## Haloferax volcanii peptidase M42 family protein (HVO_2759)

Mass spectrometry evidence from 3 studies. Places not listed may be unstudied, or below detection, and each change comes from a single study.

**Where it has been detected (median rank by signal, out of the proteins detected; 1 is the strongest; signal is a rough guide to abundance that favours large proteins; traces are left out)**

• cultured cells  no. 150 of 2100 (2 studies, 76 to 230)

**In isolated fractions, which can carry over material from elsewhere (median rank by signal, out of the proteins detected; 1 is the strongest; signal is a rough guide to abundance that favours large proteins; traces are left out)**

• cultured cells, soluble fraction  no. 620 of 2200 (1 study)

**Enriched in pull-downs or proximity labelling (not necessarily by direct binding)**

• anti-LonB vs anti-Nep control antibody pull-down, formaldehyde crosslinking, in anti-LonB immunoprecipitates from Haloferax volcanii H26 cells crosslinked in vivo with formaldehyde vs anti-Nep immunoprecipitates from Haloferax volcanii H26 cells crosslinked in vivo with formaldehyde: quantified only in anti-LonB FA (n=4)